St3gal2 CMP-N-acetylneuraminate-beta-galactosamide-alpha-2,3-sialyltransferase 2, Mus musculus

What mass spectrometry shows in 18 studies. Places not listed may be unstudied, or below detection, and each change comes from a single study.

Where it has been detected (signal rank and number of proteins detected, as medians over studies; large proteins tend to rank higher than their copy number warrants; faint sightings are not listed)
• sperm	rank 1200 of 4200 (1 study)
• podocytes	rank 2500 of 7400 (1 study)
• embryonic fibroblasts	rank 3700 of 7600 (6 studies, 2500 to 4700)
• Ba/F3 cells	rank 3100 of 4900 (1 study)
• kidney glomerulus	rank 4200 of 8800 (1 study)
• hepatoma cells	rank 4300 of 8600 (1 study)
• cerebellum	rank 4100 of 6900 (1 study)
• NIH-3T3 cells	rank 4400 of 6800 (1 study)
• fibroblasts	rank 5000 of 7900 (1 study)
• cortical neurons	rank 5400 of 8600 (1 study)

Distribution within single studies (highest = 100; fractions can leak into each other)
• fractions of 4T1 cells: motile vesicles 100, small extracellular vesicles 39, blebbisomes 28, 2800 g pellet 19, down to large extracellular vesicles 13

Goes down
• mouse Ba/F3 cells expressing FLT3-ITD with the insertion in the juxtamembrane domain | quizartinib (24 h) vs untreated | 2x (n=4)
• mouse embryonic fibroblasts and early iPSC colonies during reprogramming with Yamanaka factors | day 3 vs day 0 of reprogramming, CYLD-deficient | 2.6x (n=3)
• Lin-negative leukemia stem cells sorted from spleens of leukemic mice | Slc6a6 (TauT) knockout vs wild type | 2.6x (n=5)

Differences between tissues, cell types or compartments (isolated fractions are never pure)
• extracellular vesicles from mouse 4T1 breast cancer cells | MoVes vs small EVs | 2.8x higher (n=3)
• extracellular vesicles from mouse 4T1 breast cancer cells | MoVes vs large EVs | 6.9x higher (n=3)